BCAM0996 (Putative peptidoglycan-binding membrane protein) in Burkholderia cenocepacia [B4EFK5]

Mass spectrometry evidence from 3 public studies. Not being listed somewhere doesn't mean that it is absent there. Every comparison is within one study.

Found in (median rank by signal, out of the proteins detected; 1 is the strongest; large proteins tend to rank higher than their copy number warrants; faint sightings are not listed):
- cultured cells — #1200 of 1800 (3 studies, 210 to 1200)

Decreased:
- endogenous peptides from whole cells of Burkholderia cenocepacia K56-2; pglL complemented strain vs pglL deletion: 4.3× (n=4)
- Burkholderia cenocepacia K56-2 cells; BCAM0505 deletion vs wild type: 2× (n=4)